## 12-oxophytodienoate reductase 2 (OPR2) in Arabidopsis thaliana [Q8GYB8]

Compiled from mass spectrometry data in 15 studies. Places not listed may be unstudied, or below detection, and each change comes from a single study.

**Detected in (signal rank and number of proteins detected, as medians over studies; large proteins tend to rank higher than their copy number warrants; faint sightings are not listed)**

seedling (Arabidopsis thaliana with Actinacidiphila bryophytorum)	rank 490 of 2400 (1 study)
seedling (Arabidopsis thaliana with Actinacidiphila cocklensis)	rank 520 of 2400 (1 study)
root	rank 1800 of 6200 (4 studies, 1400 to 2500)
seedling	rank 2100 of 4800 (8 studies, middle half 1400 to 2700)
whole plant	rank 5700 of 8400 (2 studies, 4400 to 7000)

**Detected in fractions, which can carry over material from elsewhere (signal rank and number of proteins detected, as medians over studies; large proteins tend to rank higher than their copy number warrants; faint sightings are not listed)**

hypocotyl, cytosol	rank 420 of 2900 (1 study)

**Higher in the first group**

nitrogen starvation vs control with nitrogen [Arabidopsis thaliana Col-0 plants]: 3.5× (n=4)
nitrogen starvation vs control with nitrogen, in atg5 knockout [Arabidopsis thaliana plants]: 2.6× (n=4)
nitrogen starvation vs control with nitrogen, in atg7 knockout [Arabidopsis thaliana plants]: 3.1× (n=4)
nitrogen starvation vs control with nitrogen, in atg8 nine-gene mutant [Arabidopsis thaliana plants]: 3.1× (n=4)

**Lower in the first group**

10 mM KNO3 vs 1 mM KNO3, in Col-0 wild type [roots of 11-day-old Arabidopsis thaliana seedlings]: 2.3× (n=4)
10 mM KNO3 vs 1 mM KNO3, in anac mutant [roots of 11-day-old Arabidopsis thaliana seedlings]: 2.3× (n=3)
72 h white light vs 0 h (etiolated) [whole seedlings of Arabidopsis thaliana Col-0 grown 3 days in the dark]: 1.5× (n=3)
96 h white light vs 0 h (etiolated) [whole seedlings of Arabidopsis thaliana Col-0 grown 3 days in the dark]: 1.8× (n=3)
chs5 mutant vs Col-0 wild type, both mock-inoculated [axenic Arabidopsis thaliana seedlings grown in vitro for 24 days]: 1.7× (n=3)